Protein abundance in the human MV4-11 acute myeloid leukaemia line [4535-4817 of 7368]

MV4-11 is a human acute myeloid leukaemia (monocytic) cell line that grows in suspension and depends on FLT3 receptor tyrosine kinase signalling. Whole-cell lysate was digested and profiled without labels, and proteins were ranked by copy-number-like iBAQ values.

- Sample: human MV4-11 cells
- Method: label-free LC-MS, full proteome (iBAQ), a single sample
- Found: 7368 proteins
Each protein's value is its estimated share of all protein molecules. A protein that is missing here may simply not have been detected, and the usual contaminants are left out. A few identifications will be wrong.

| Symbol | Accession | Description | Abundance (ppm) |
| --- | --- | --- | --- |
| RIOK1 | Q9BRS2 | Serine/threonine-protein kinase RIO1 | 8.4 |
| SYF2 | O95926 | Pre-mRNA-splicing factor SYF2 | 8.4 |
| RAB29 | O14966 | Ras-related protein Rab-7L1 | 8.4 |
| FADS2 | O95864 | Acyl-CoA 6-desaturase | 8.4 |
| CCND3 | P30281 | G1/S-specific cyclin-D3 | 8.4 |
| FHL1 | Q13642 | Four and a half LIM domains protein 1 | 8.4 |
| NF2 | P35240 | Merlin | 8.4 |
| HMCES | Q96FZ2 | Abasic site processing protein HMCES | 8.4 |
| SMCR8 | Q8TEV9 | Guanine nucleotide exchange protein SMCR8 | 8.4 |
| FUT8 | Q9BYC5 | Alpha-(1,6)-fucosyltransferase | 8.3 |
| SORBS3 | O60504 | Vinexin | 8.3 |
| MGRN1 | O60291 | E3 ubiquitin-protein ligase MGRN1 | 8.3 |
| AFG1L | Q8WV93 | AFG1-like ATPase | 8.3 |
| FBXO4 | Q9UKT5 | F-box only protein 4 | 8.3 |
| TRIP12 | Q14669 | E3 ubiquitin-protein ligase TRIP12 | 8.3 |
| DNAJC21 | Q5F1R6 | DnaJ homolog subfamily C member 21 | 8.3 |
| MSI2 | Q96DH6 | RNA-binding protein Musashi homolog 2 | 8.3 |
| GNAZ | P19086 | Guanine nucleotide-binding protein G(z) subunit alpha | 8.3 |
| RMND1 | Q9NWS8 | Required for meiotic nuclear division protein 1 homolog | 8.3 |
| HIRIP3 | Q9BW71 | HIRA-interacting protein 3 | 8.3 |
| CCDC88A | Q3V6T2 | Girdin | 8.3 |
| INO80C | Q6PI98 | INO80 complex subunit C | 8.3 |
| RASA3 | Q14644 | Ras GTPase-activating protein 3 | 8.3 |
| FAM32A | Q9Y421 | Protein FAM32A | 8.3 |
| URB1 | O60287 | Nucleolar pre-ribosomal-associated protein 1 | 8.3 |
| AKAP1 | Q92667 | A-kinase anchor protein 1, mitochondrial | 8.3 |
| OSBPL11 | Q9BXB4 | Oxysterol-binding protein-related protein 11 | 8.3 |
| DUS2 | Q9NX74 | tRNA-dihydrouridine(20) synthase [NAD(P)+]-like | 8.3 |
| NCAPD3 | P42695 | Condensin-2 complex subunit D3 | 8.3 |
| HSPA2 | P54652 | Heat shock-related 70 kDa protein 2 | 8.3 |
| TMTC3 | Q6ZXV5 | Protein O-mannosyl-transferase TMTC3 | 8.3 |
| ARHGAP27 | Q6ZUM4 | Rho GTPase-activating protein 27 | 8.3 |
| RETSAT | Q6NUM9 | All-trans-retinol 13,14-reductase | 8.2 |
| MPLKIP | Q8TAP9 | M-phase-specific PLK1-interacting protein | 8.2 |
| OSTM1 | Q86WC4 | Osteopetrosis-associated transmembrane protein 1 | 8.2 |
| PIP4P2 | Q8N4L2 | Type 2 phosphatidylinositol 4,5-bisphosphate 4-phosphatase | 8.2 |
| SBF1 | O95248 | Myotubularin-related protein 5 | 8.2 |
| GNL2 | Q13823 | Nucleolar GTP-binding protein 2 | 8.2 |
| SLC25A10 | Q9UBX3 | Mitochondrial dicarboxylate carrier | 8.2 |
| MON2 | Q7Z3U7 | Protein MON2 homolog | 8.2 |
| PTGR3 | Q8N4Q0 | Prostaglandin reductase 3 | 8.2 |
| PPP2R1B | P30154 | Serine/threonine-protein phosphatase 2A 65 kDa regulatory subunit A beta isoform | 8.2 |
| NRDE2 | Q9H7Z3 | Nuclear exosome regulator NRDE2 | 8.1 |
| SIGLEC6 | O43699 | Sialic acid-binding Ig-like lectin 6 | 8.1 |
| CLN5 | O75503 | Bis(monoacylglycero)phosphate synthase CLN5 | 8.1 |
| RSAD1 | Q9HA92 | Radical S-adenosyl methionine domain-containing protein 1, mitochondrial | 8.1 |
| CAMKK2 | Q96RR4 | Calcium/calmodulin-dependent protein kinase kinase 2 | 8.1 |
| SNX11 | Q9Y5W9 | Sorting nexin-11 | 8.1 |
| ESF1 | Q9H501 | ESF1 homolog | 8.1 |
| MYLK | Q15746 | Myosin light chain kinase, smooth muscle | 8.1 |
| FADD | Q13158 | FAS-associated death domain protein | 8.1 |
| KCTD18 | Q6PI47 | BTB/POZ domain-containing protein KCTD18 | 8.1 |
| OXNAD1 | Q96HP4 | Oxidoreductase NAD-binding domain-containing protein 1 | 8.1 |
| KBTBD8 | Q8NFY9 | Kelch repeat and BTB domain-containing protein 8 | 8.1 |
| NADK | O95544 | NAD kinase | 8.1 |
| RRM2B | Q7LG56 | Ribonucleoside-diphosphate reductase subunit M2 B | 8.1 |
| ATP6V0A1 | Q93050 | V-type proton ATPase 116 kDa subunit a 1 | 8 |
| CIZ1 | Q9ULV3 | Cip1-interacting zinc finger protein | 8 |
| MED31 | Q9Y3C7 | Mediator of RNA polymerase II transcription subunit 31 | 8 |
| TCF3 | P15923 | Transcription factor E2-alpha | 8 |
| GIMAP5 | Q96F15 | GTPase IMAP family member 5 | 8 |
| PHF3 | Q92576 | PHD finger protein 3 | 8 |
| SETD1A | O15047 | Histone-lysine N-methyltransferase SETD1A | 8 |
| ADPRH | P54922 | ADP-ribosylhydrolase ARH1 | 8 |
| PLPPR3 | Q6T4P5 | Phospholipid phosphatase-related protein type 3 | 8 |
| LRSAM1 | Q6UWE0 | E3 ubiquitin-protein ligase LRSAM1 | 8 |
| TRIM26 | Q12899 | Tripartite motif-containing protein 26 | 8 |
| STX16 | O14662 | Syntaxin-16 | 7.9 |
| SLC25A17 | O43808 | Peroxisomal membrane protein PMP34 | 7.9 |
| EDEM3 | Q9BZQ6 | ER degradation-enhancing alpha-mannosidase-like protein 3 | 7.9 |
| GAB2 | Q9UQC2 | GRB2-associated-binding protein 2 | 7.9 |
| PCF11 | O94913 | Pre-mRNA cleavage complex 2 protein Pcf11 | 7.9 |
| ZDHHC20 | Q5W0Z9 | Palmitoyltransferase ZDHHC20 | 7.9 |
| ZCCHC9 | Q8N567 | Zinc finger CCHC domain-containing protein 9 | 7.9 |
| MAK16 | Q9BXY0 | Protein MAK16 homolog | 7.9 |
| SLC4A2 | P04920 | Anion exchange protein 2 | 7.9 |
| GNA15 | P30679 | Guanine nucleotide-binding protein subunit alpha-15 | 7.9 |
| SH2D1A | O60880 | SH2 domain-containing protein 1A | 7.9 |
| DSN1 | Q9H410 | Kinetochore-associated protein DSN1 homolog | 7.9 |
| CAST | P20810 | Calpastatin | 7.9 |
| SLC26A2 | P50443 | Sulfate transporter | 7.9 |
| HACD2 | Q6Y1H2 | Very-long-chain (3R)-3-hydroxyacyl-CoA dehydratase 2 | 7.9 |
| RAD18 | Q9NS91 | E3 ubiquitin-protein ligase RAD18 | 7.9 |
| RDH10 | Q8IZV5 | Retinol dehydrogenase 10 | 7.9 |
| BRD7 | Q9NPI1 | Bromodomain-containing protein 7 | 7.9 |
| IFRD2 | Q12894 | Interferon-related developmental regulator 2 | 7.9 |
| PIGG | Q5H8A4 | GPI ethanolamine phosphate transferase 2, catalytic subunit | 7.9 |
| MCRS1 | Q96EZ8 | Microspherule protein 1 | 7.8 |
| TARS3 | A2RTX5 | Threonine--tRNA ligase 2, cytoplasmic | 7.8 |
| UBE2J2 | Q8N2K1 | Ubiquitin-conjugating enzyme E2 J2 | 7.8 |
| SLC25A30 | Q5SVS4 | Kidney mitochondrial carrier protein 1 | 7.8 |
| DPCD | Q9BVM2 | Protein DPCD | 7.8 |
| PTGR2 | Q8N8N7 | Prostaglandin reductase 2 | 7.8 |
| UAP1L1 | Q3KQV9 | UDP-N-acetylhexosamine pyrophosphorylase-like protein 1 | 7.8 |
| ADAT3 | Q96EY9 | Probable inactive tRNA-specific adenosine deaminase-like protein 3 | 7.8 |
| CXXC5 | Q7LFL8 | CXXC-type zinc finger protein 5 | 7.8 |
| PIAS1 | O75925 | E3 SUMO-protein ligase PIAS1 | 7.8 |
| TBC1D10A | Q9BXI6 | TBC1 domain family member 10A | 7.8 |
| SMG6 | Q86US8 | Telomerase-binding protein EST1A | 7.8 |
| TUBB2A | Q13885 | Tubulin beta-2A chain | 7.8 |
| NPEPL1 | Q8NDH3 | Probable aminopeptidase NPEPL1 | 7.8 |
| ZNF93 | P35789 | Zinc finger protein 93 | 7.8 |
| TCF25 | Q9BQ70 | Ribosome quality control complex subunit TCF25 | 7.8 |
| ACSF2 | Q96CM8 | Medium-chain acyl-CoA ligase ACSF2, mitochondrial | 7.7 |
| JUNB | P17275 | Transcription factor JunB | 7.7 |
| SNIP1 | Q8TAD8 | Smad nuclear-interacting protein 1 | 7.7 |
| GPATCH4 | Q5T3I0 | G patch domain-containing protein 4 | 7.7 |
| PPCDC | Q96CD2 | Phosphopantothenoylcysteine decarboxylase | 7.7 |
| SIAE | Q9HAT2 | Sialate O-acetylesterase | 7.7 |
| IFT122 | Q9HBG6 | Intraflagellar transport protein 122 homolog | 7.7 |
| IRAK3 | Q9Y616 | Interleukin-1 receptor-associated kinase 3 | 7.7 |
| KDM8 | Q8N371 | Bifunctional peptidase and arginyl-hydroxylase JMJD5 | 7.7 |
| HAX1 | O00165 | HCLS1-associated protein X-1 | 7.7 |
| MRPS24 | Q96EL2 | Small ribosomal subunit protein uS3m | 7.7 |
| TOPBP1 | Q92547 | DNA topoisomerase 2-binding protein 1 | 7.7 |
| SLC2A14/SLC2A3 | Q8TDB8 | Solute carrier family 2, facilitated glucose transporter member 14 | 7.7 |
| NDOR1 | Q9UHB4 | NADPH-dependent diflavin oxidoreductase 1 | 7.7 |
| ARHGAP26 | Q9UNA1 | Rho GTPase-activating protein 26 | 7.7 |
| INTS8 | Q75QN2 | Integrator complex subunit 8 | 7.7 |
| INO80 | Q9ULG1 | Chromatin-remodeling ATPase INO80 | 7.7 |
| PAN2 | Q504Q3 | PAN2-PAN3 deadenylation complex catalytic subunit PAN2 | 7.7 |
| P2RY8 | Q86VZ1 | S-geranylgeranyl-glutathione receptor P2RY8 | 7.7 |
| CCDC50 | Q8IVM0 | Coiled-coil domain-containing protein 50 | 7.7 |
| PCMTD1 | Q96MG8 | Protein-L-isoaspartate O-methyltransferase domain-containing protein 1 | 7.7 |
| CBFA2T3 | O75081 | Protein CBFA2T3 | 7.6 |
| ATM | Q13315 | Serine-protein kinase ATM | 7.6 |
| MAN2B2 | Q9Y2E5 | Epididymis-specific alpha-mannosidase | 7.6 |
| GRAMD4 | Q6IC98 | GRAM domain-containing protein 4 | 7.6 |
| SYT2 | Q8N9I0 | Synaptotagmin-2 | 7.6 |
| WDR43 | Q15061 | WD repeat-containing protein 43 | 7.6 |
| DEPTOR | Q8TB45 | DEP domain-containing mTOR-interacting protein | 7.6 |
| ZNF618 | Q5T7W0 | Zinc finger protein 618 | 7.6 |
| PRMT6 | Q96LA8 | Protein arginine N-methyltransferase 6 | 7.6 |
| TRABD | Q9H4I3 | TraB domain-containing protein | 7.6 |
| KYAT1 | Q16773 | Kynurenine--oxoglutarate transaminase 1 | 7.6 |
| HLTF | Q14527 | Helicase-like transcription factor | 7.6 |
| MOB3A | Q96BX8 | MOB kinase activator 3A | 7.6 |
| UBAP1 | Q9NZ09 | Ubiquitin-associated protein 1 | 7.6 |
| FDX1 | P10109 | Adrenodoxin, mitochondrial | 7.6 |
| TMLHE | Q9NVH6 | Trimethyllysine dioxygenase, mitochondrial | 7.6 |
| MIEF1 | Q9NQG6 | Mitochondrial dynamics protein MIEF1 | 7.6 |
| SELENOS | Q9BQE4 | Selenoprotein S | 7.6 |
| MFSD8 | Q8NHS3 | Major facilitator superfamily domain-containing protein 8 | 7.5 |
| C1orf50 | Q9BV19 | Uncharacterized protein C1orf50 | 7.5 |
| CD4 | P01730 | T-cell surface glycoprotein CD4 | 7.5 |
| RSL24D1 | Q9UHA3 | Probable ribosome biogenesis protein RLP24 | 7.5 |
| SH3BP2 | P78314 | SH3 domain-binding protein 2 | 7.5 |
| WDR44 | Q5JSH3 | WD repeat-containing protein 44 | 7.5 |
| ANKRD27 | Q96NW4 | Ankyrin repeat domain-containing protein 27 | 7.5 |
| GALC | P54803 | Galactocerebrosidase | 7.5 |
| WDR3 | Q9UNX4 | WD repeat-containing protein 3 | 7.5 |
| DLGAP4 | Q9Y2H0 | Disks large-associated protein 4 | 7.5 |
| B4GALT7 | Q9UBV7 | Beta-1,4-galactosyltransferase 7 | 7.5 |
| TMX4 | Q9H1E5 | Thioredoxin-related transmembrane protein 4 | 7.5 |
| UIMC1 | Q96RL1 | BRCA1-A complex subunit RAP80 | 7.5 |
| SKAP2 | O75563 | Src kinase-associated phosphoprotein 2 | 7.5 |
| RCHY1 | Q96PM5 | RING finger and CHY zinc finger domain-containing protein 1 | 7.5 |
| HDAC5 | Q9UQL6 | Histone deacetylase 5 | 7.4 |
| RIN1 | Q13671 | Ras and Rab interactor 1 | 7.4 |
| MICU2 | Q8IYU8 | Calcium uptake protein 2, mitochondrial | 7.4 |
| NOCT | Q9UK39 | Nocturnin | 7.4 |
| ZBTB7B | O15156 | Zinc finger and BTB domain-containing protein 7B | 7.4 |
| NSMCE1 | Q8WV22 | Non-structural maintenance of chromosomes element 1 homolog | 7.4 |
| ITPK1 | Q13572 | Inositol-tetrakisphosphate 1-kinase | 7.4 |
| ADAP1 | O75689 | Arf-GAP with dual PH domain-containing protein 1 | 7.4 |
| PSD4 | Q8NDX1 | PH and SEC7 domain-containing protein 4 | 7.4 |
| HS2ST1 | Q7LGA3 | Heparan sulfate 2-O-sulfotransferase 1 | 7.4 |
| DENND6A | Q8IWF6 | Protein DENND6A | 7.4 |
| SPG21 | Q9NZD8 | Maspardin | 7.4 |
| FBXO45 | P0C2W1 | F-box/SPRY domain-containing protein 1 | 7.4 |
| BIRC6 | Q9NR09 | Dual E2 ubiquitin-conjugating enzyme/E3 ubiquitin-protein ligase BIRC6 | 7.4 |
| SCAF11 | Q99590 | Protein SCAF11 | 7.3 |
| TNS3 | Q68CZ2 | Tensin-3 | 7.3 |
| CHD8 | Q9HCK8 | Chromodomain-helicase-DNA-binding protein 8 | 7.3 |
| NAA40 | Q86UY6 | N-alpha-acetyltransferase 40 | 7.3 |
| ANAPC2 | Q9UJX6 | Anaphase-promoting complex subunit 2 | 7.3 |
| RWDD4 | Q6NW29 | RWD domain-containing protein 4 | 7.3 |
| MFF | Q9GZY8 | Mitochondrial fission factor | 7.3 |
| ADGRA2 | Q96PE1 | Adhesion G protein-coupled receptor A2 | 7.3 |
| RSRC1 | Q96IZ7 | Serine/Arginine-related protein 53 | 7.3 |
| CRACR2A | Q9BSW2 | EF-hand calcium-binding domain-containing protein 4B | 7.3 |
| IPO13 | O94829 | Importin-13 | 7.3 |
| UBR1 | Q8IWV7 | E3 ubiquitin-protein ligase UBR1 | 7.3 |
| ZMYM2 | Q9UBW7 | Zinc finger MYM-type protein 2 | 7.3 |
| OGFOD2 | Q6N063 | 2-oxoglutarate and iron-dependent oxygenase domain-containing protein 2 | 7.3 |
| TMEM11 | P17152 | Transmembrane protein 11, mitochondrial | 7.3 |
| TSC2 | P49815 | Tuberin | 7.3 |
| CUEDC2 | Q9H467 | CUE domain-containing protein 2 | 7.3 |
| THADA | Q6YHU6 | tRNA (32-2'-O)-methyltransferase regulator THADA | 7.3 |
| C16orf54 | Q6UWD8 | Transmembrane protein C16orf54 | 7.3 |
| SPTY2D1 | Q68D10 | Protein SPT2 homolog | 7.3 |
| SLC7A11 | Q9UPY5 | Cystine/glutamate transporter | 7.3 |
| ABITRAM | Q9NX38 | Protein Abitram | 7.3 |
| GOLIM4 | O00461 | Golgi integral membrane protein 4 | 7.3 |
| ARFRP1 | Q13795 | ADP-ribosylation factor-related protein 1 | 7.2 |
| BAG5 | Q9UL15 | BAG family molecular chaperone regulator 5 | 7.2 |
| SRFBP1 | Q8NEF9 | Serum response factor-binding protein 1 | 7.2 |
| ACSL5 | Q9ULC5 | Long-chain-fatty-acid--CoA ligase 5 | 7.2 |
| CC2D1B | Q5T0F9 | Coiled-coil and C2 domain-containing protein 1B | 7.2 |
| ADCY7 | P51828 | Adenylate cyclase type 7 | 7.2 |
| INO80B | Q9C086 | INO80 complex subunit B | 7.2 |
| ABHD17A | Q96GS6 | Alpha/beta hydrolase domain-containing protein 17A | 7.2 |
| PRAF2 | O60831 | PRA1 family protein 2 | 7.2 |
| UBE2S | Q16763 | Ubiquitin-conjugating enzyme E2 S | 7.2 |
| LCMT2 | O60294 | tRNA wybutosine-synthesizing protein 4 | 7.2 |
| GATC | O43716 | Glutamyl-tRNA(Gln) amidotransferase subunit C, mitochondrial | 7.1 |
| ATG9A | Q7Z3C6 | Autophagy-related protein 9A | 7.1 |
| UBR2 | Q8IWV8 | E3 ubiquitin-protein ligase UBR2 | 7.1 |
| MYCBP2 | O75592 | E3 ubiquitin-protein ligase MYCBP2 | 7.1 |
| NAA35 | Q5VZE5 | N-alpha-acetyltransferase 35, NatC auxiliary subunit | 7.1 |
| HPS3 | Q969F9 | BLOC-2 complex member HPS3 | 7.1 |
| POLE | Q07864 | DNA polymerase epsilon catalytic subunit A | 7.1 |
| ASRGL1 | Q7L266 | Isoaspartyl peptidase/L-asparaginase | 7.1 |
| ARFIP2 | P53365 | Arfaptin-2 | 7.1 |
| WDR75 | Q8IWA0 | WD repeat-containing protein 75 | 7.1 |
| HAUS6 | Q7Z4H7 | HAUS augmin-like complex subunit 6 | 7.1 |
| STAT5A | P42229 | Signal transducer and activator of transcription 5A | 7.1 |
| FAM177A1 | Q8N128 | Protein FAM177A1 | 7.1 |
| BSDC1 | Q9NW68 | BSD domain-containing protein 1 | 7 |
| MTR | Q99707 | Methionine synthase | 7 |
| NCOA2 | Q15596 | Nuclear receptor coactivator 2 | 7 |
| PRAG1 | Q86YV5 | Inactive tyrosine-protein kinase PRAG1 | 7 |
| MDN1 | Q9NU22 | Midasin | 7 |
| SLC66A3 | Q8N755 | Solute carrier family 66 member 3 | 7 |
| BRD8 | Q9H0E9 | Bromodomain-containing protein 8 | 7 |
| SUZ12 | Q15022 | Polycomb protein SUZ12 | 7 |
| GNB1L | Q9BYB4 | Guanine nucleotide-binding protein subunit beta-like protein 1 | 7 |
| NOL9 | Q5SY16 | Polynucleotide 5'-hydroxyl-kinase NOL9 | 7 |
| TTC33 | Q6PID6 | Tetratricopeptide repeat protein 33 | 7 |
| NSA2 | O95478 | Ribosome biogenesis protein NSA2 homolog | 7 |
| RMND5A | Q9H871 | E3 ubiquitin-protein transferase RMND5A | 7 |
| NR1H2 | M0R0K3 | Nuclear receptor subfamily 1 group H member 2 | 7 |
| SDF4 | Q9BRK5 | 45 kDa calcium-binding protein | 7 |
| HOMER3 | Q9NSC5 | Homer protein homolog 3 | 7 |
| RALGDS | Q12967 | Ral guanine nucleotide dissociation stimulator | 7 |
| TRIM24 | O15164 | Transcription intermediary factor 1-alpha | 7 |
| YBX2 | Q9Y2T7 | Y-box-binding protein 2 | 7 |
| HIRA | P54198 | Protein HIRA | 7 |
| SLC12A6 | Q9UHW9 | Solute carrier family 12 member 6 | 7 |
| CSF2RA | P15509 | Granulocyte-macrophage colony-stimulating factor receptor subunit alpha | 6.9 |
| GEMIN6 | Q8WXD5 | Gem-associated protein 6 | 6.9 |
| METTL2B | Q6P1Q9 | tRNA N(3)-cytidine methyltransferase METTL2B | 6.9 |
| NFATC3 | Q12968 | Nuclear factor of activated T-cells, cytoplasmic 3 | 6.9 |
| ACOX1 | Q15067 | Peroxisomal acyl-coenzyme A oxidase 1 | 6.9 |
| ZNF92 | Q03936 | Zinc finger protein 92 | 6.9 |
| CCDC92 | Q53HC0 | Coiled-coil domain-containing protein 92 | 6.9 |
| MAU2 | Q9Y6X3 | MAU2 chromatid cohesion factor homolog | 6.9 |
| TOP3A | Q13472 | DNA topoisomerase 3-alpha | 6.9 |
| RASSF5 | Q8WWW0 | Ras association domain-containing protein 5 | 6.9 |
| FIZ1 | Q96SL8 | Flt3-interacting zinc finger protein 1 | 6.9 |
| FASTKD1 | Q53R41 | FAST kinase domain-containing protein 1, mitochondrial | 6.9 |
| DNAJB14 | Q8TBM8 | DnaJ homolog subfamily B member 14 | 6.9 |
| DSCC1 | Q9BVC3 | Sister chromatid cohesion protein DCC1 | 6.9 |
| MTSS2 | Q765P7 | Protein MTSS 2 | 6.9 |
| PANK4 | Q9NVE7 | 4'-phosphopantetheine phosphatase | 6.9 |
| BAZ1B | Q9UIG0 | Tyrosine-protein kinase BAZ1B | 6.9 |
| LAGE3 | Q14657 | EKC/KEOPS complex subunit LAGE3 | 6.8 |
| SMC1B | Q8NDV3 | Structural maintenance of chromosomes protein 1B | 6.8 |
| MPZL1 | O95297 | Myelin protein zero-like protein 1 | 6.8 |
| FADS1 | O60427 | Acyl-CoA (8-3)-desaturase | 6.8 |
| NCOR2 | Q9Y618 | Nuclear receptor corepressor 2 | 6.8 |
| DDX52 | Q9Y2R4 | Probable ATP-dependent RNA helicase DDX52 | 6.8 |
| INPP5A | Q14642 | Inositol polyphosphate-5-phosphatase A | 6.8 |
| CKAP4 | Q07065 | Cytoskeleton-associated protein 4 | 6.8 |
| ZNF195 | O14628 | Zinc finger protein 195 | 6.8 |
| LRRC8A | Q8IWT6 | Volume-regulated anion channel subunit LRRC8A | 6.8 |
| CNNM3 | Q8NE01 | Metal transporter CNNM3 | 6.8 |
| C9orf72 | Q96LT7 | Guanine nucleotide exchange factor C9orf72 | 6.8 |
| NME7 | Q9Y5B8 | Nucleoside diphosphate kinase homolog 7 | 6.8 |
| TACC1 | O75410 | Transforming acidic coiled-coil-containing protein 1 | 6.8 |
| DDA1 | Q9BW61 | DET1- and DDB1-associated protein 1 | 6.8 |
| GOLGB1 | Q14789 | Golgin subfamily B member 1 | 6.7 |
| ELP2 | Q6IA86 | Elongator complex protein 2 | 6.7 |
| TMEM65 | Q6PI78 | Transmembrane protein 65 | 6.7 |
| NUBP2 | Q9Y5Y2 | Cytosolic Fe-S cluster assembly factor NUBP2 | 6.7 |
| ZNF384 | Q8TF68 | Zinc finger protein 384 | 6.7 |
| PXMP2 | Q9NR77 | Peroxisomal membrane protein 2 | 6.7 |
| TMEM104 | Q8NE00 | Transmembrane protein 104 | 6.7 |
| PAWR | Q96IZ0 | PRKC apoptosis WT1 regulator protein | 6.7 |
| CCNC | P24863 | Cyclin-C | 6.7 |
| NT5C3B | Q969T7 | 7-methylguanosine phosphate-specific 5'-nucleotidase | 6.7 |
| CNOT8 | Q9UFF9 | CCR4-NOT transcription complex subunit 8 | 6.7 |
| HIP1 | O00291 | Huntingtin-interacting protein 1 | 6.7 |